## Bos taurus COX7A2L (Cytochrome c oxidase subunit 7A2-like, mitochondrial)

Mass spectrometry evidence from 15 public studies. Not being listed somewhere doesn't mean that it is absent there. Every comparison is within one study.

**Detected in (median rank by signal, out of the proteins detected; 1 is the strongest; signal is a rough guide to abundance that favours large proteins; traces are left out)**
- cerebral cortex | #610 of 1200 (1 study)
- sperm | #720 of 1700 (3 studies, 710 to 940)
- MDBK cells (Bos taurus with Caprine alphaherpesvirus 1) | #1300 of 3100 (1 study)
- MDBK cells | #1400 of 3100 (1 study)
- granulosa cells | #1700 of 4100 (1 study)
- kidney | #2100 of 5200 (1 study)
- rumen epithelium | #1800 of 3000 (1 study)
- anterior pituitary | #2000 of 3800 (1 study)
- arcuate nucleus | #2400 of 4300 (1 study)
- testis | #2500 of 4400 (1 study)
- myoblasts | #3100 of 4800 (1 study)

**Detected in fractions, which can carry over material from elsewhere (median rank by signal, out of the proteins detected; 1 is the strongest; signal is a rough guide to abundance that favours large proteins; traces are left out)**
- heart, mitochondria | #160 of 3500 (1 study)
- retinal rod outer segment discs, membranes | #110 of 380 (1 study)
- rod outer segments, membranes | #860 of 2900 (1 study)